**Lacc1, Purine nucleoside phosphorylase LACC1 in Mus musculus [Q8BZT9]**

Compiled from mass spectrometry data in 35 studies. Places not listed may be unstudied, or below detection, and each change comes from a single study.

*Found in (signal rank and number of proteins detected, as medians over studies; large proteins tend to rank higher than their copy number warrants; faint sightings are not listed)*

MutuDC cells [rank 2800 of 6400 (1 study)]
BV-2 cells [rank 3300 of 8100 (1 study)]
bone marrow-derived macrophages [rank 3000 of 6500 (3 studies, 2500 to 4900)]
colon epithelial cells [rank 2700 of 4700 (1 study)]
epididymal white adipose tissue [rank 3300 of 6700 (2 studies, 1700 to 4800)]
immortalized bone marrow-derived macrophages [rank 2900 of 5100 (3 studies, 2000 to 4100)]
microglia [rank 3400 of 6500 (6 studies, 3000 to 5500)]
spinal cord macrophages [rank 4200 of 8400 (1 study)]
podocytes [rank 4200 of 7400 (1 study)]
preosteoclasts [rank 3700 of 5600 (1 study)]
cultured microglia [rank 4300 of 7000 (1 study)]
gonadal adipose tissue [rank 4100 of 6400 (1 study)]
RAW264.7 cells [rank 4100 of 6200 (1 study)]
IMG microglial cells [rank 4800 of 8300 (1 study)]
visceral adipose tissue [rank 5300 of 8700 (1 study)]
gonadal white adipocytes [rank 5000 of 7600 (1 study)]
subcutaneous adipose tissue [rank 5500 of 8700 (1 study)]
B16-F10 cells [rank 5100 of 7400 (1 study)]

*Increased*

TLR9 ligand added vs none, in Rock1 knockout B cells stimulated with anti-IgM and anti-CD40, in splenic CD23+ B cells from mice, purified and stimulated in vitro: 1.3× (n=4)
Compound 27 Elovl1 inhibitor (5 days) vs vehicle, in cytoplasmic fraction of bone marrow cells from INR leukemic mice co-cultured with bone marrow endothelial cells: 2.5× (n=3)
LPS (10 ng/ml, 24 h) vs untreated, in bone marrow-derived macrophages differentiated in vitro with M-CSF from C57BL/6J mice: 2.2× (n=4)
Lrrc58 siRNA B vs scramble siRNA, in primary hepatocytes isolated from mouse liver, cultured: 1.3× (n=5)
LPS (24 h) vs untreated, in wild type cells, in immortalized adult-derived mouse microglial (IMG) cells: 1.8× (n=3)
LPS (24 h) vs untreated, in Kdm5b knockout cells, in immortalized adult-derived mouse microglial (IMG) cells: 1.7× (n=3)
Pam3CSK4 priming then transfected Kdo2-lipid A vs untreated, in immortalized bone-marrow-derived macrophages from mice: 2.5× (n=3)
LPS (24 h) vs untreated, in immortalized mouse macrophages (wild type): 2.4× (n=3)
CDAHFD vs regular chow, in liver of mice: 1.7× (n=6)
hepatocyte Tsc1 knockout vs wild type, in livers of adult female mice after 24 h fasting: 1.3× (n=4)
hepatocyte Tsc1 knockout with RagA GTP vs wild type, in livers of adult female mice after 24 h fasting: 1.8× (n=4)
hepatocyte-specific Atg7 knockout vs control, in cytoplasmic fraction of livers from 3-month-old C57BL/6 mice: 7×
hepatocyte Atg7 knockout with p62 S351A vs control, in cytoplasmic fraction of livers from 3-month-old C57BL/6 mice: 5.1×
high-fat diet vs normal chow diet, in liver of mice: 1.6× (n=8)
bleomycin-induced fibrosis at day 28 vs healthy day 0, in lung tissue of mice: 2.5× (n=4)
32 °C vs 37 °C, both in 350 mOsm/l medium, in quiescent primary lung fibroblasts from mice, grown to confluence in culture: 1.6× (n=2)
LPS (100 ng/ml, 24 h) vs untrained, in macrophages differentiated in culture from mouse Hoxb8 progenitors with M-CSF: 1.9× (n=4)
poly(I:C) (10 µg/ml, 24 h) vs untrained, in macrophages differentiated in culture from mouse Hoxb8 progenitors with M-CSF: 2× (n=4)
early pachytene vs zygotene spermatocytes, in sorted male germ cells from mouse testis: quantified only in Early pachytene (n=3)

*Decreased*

p62 T352A knock-in vs p62 wild type, both with hepatocyte Atg7 knockout, in cytoplasmic fraction of livers from 3-month-old C57BL/6 mice: 5.2×